## PCP2 – Purkinje cell protein 2 homolog in Homo sapiens

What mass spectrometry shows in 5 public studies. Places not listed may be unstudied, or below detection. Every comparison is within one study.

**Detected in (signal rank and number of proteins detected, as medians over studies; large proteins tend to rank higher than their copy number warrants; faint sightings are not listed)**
neural retina	#390 of 810 (1 study)
retina	#860 of 2100 (1 study)
cerebellum	#1400 of 3600 (2 studies, 1100 to 1700)

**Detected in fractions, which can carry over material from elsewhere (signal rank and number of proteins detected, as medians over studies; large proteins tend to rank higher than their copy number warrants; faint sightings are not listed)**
retina, lysis buffer extract	#360 of 4400 (1 study)
retina, RIPA buffer extract	#730 of 4600 (1 study)